Mus musculus Cobalamin trafficking protein CblD (Mmadhc)

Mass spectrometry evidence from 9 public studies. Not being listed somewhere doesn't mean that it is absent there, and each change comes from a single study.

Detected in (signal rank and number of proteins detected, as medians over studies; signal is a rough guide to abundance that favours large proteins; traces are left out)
• CD8+ T cells — no. 4500 of 7900 (1 study)
• embryonic fibroblasts — no. 5700 of 8800 (1 study)

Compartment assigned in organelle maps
• cytoplasm — liver

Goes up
• CD3/CD28 stimulation for 48 h vs not stimulated, Foxk1 knockout, in CD8+ T cells from wild-type mice: quantified only in KO 48 h (n=4)
• Usp30 knockout vs wild type, IL-2 maintained, in in vitro activated cytotoxic T lymphocytes from mouse, maintained in IL-2: 3.2× (n=4)
• Usp30 knockout vs wild type, both restimulated with anti-CD3 for 4.5 h, in in vitro activated cytotoxic T lymphocytes from mouse, maintained in IL-2: 3.8× (n=4)
• Usp30 knockout vs wild type, both restimulated with anti-CD3 for 4.5 h plus cycloheximide, in in vitro activated cytotoxic T lymphocytes from mouse, maintained in IL-2: 68× (n=4)
• liver-specific Lonp1 knockout vs wild type, in liver of mice: 21× (n=3)
• hypoxia vs normoxia, wild type, in murine T cells: 2.5× (n=4)

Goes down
• Compound 27 Elovl1 inhibitor (7 days) vs vehicle, in membrane fraction of bone marrow cells from INR leukemic mice co-cultured with bone marrow endothelial cells: 2.5× (n=3)
• cycloheximide vs none, during 4.5 h anti-CD3 restimulation, wild type, in in vitro activated cytotoxic T lymphocytes from mouse, maintained in IL-2: 37× (n=4)
• cycloheximide vs none, during 4.5 h anti-CD3 restimulation, Usp30 knockout, in in vitro activated cytotoxic T lymphocytes from mouse, maintained in IL-2: 2× (n=4)
• 200 nM halofuginone (5 h) vs untreated, in eIF2α S/S cells, in mouse embryonic fibroblasts with wild-type eIF2α (S/S): 1.5× (n=2)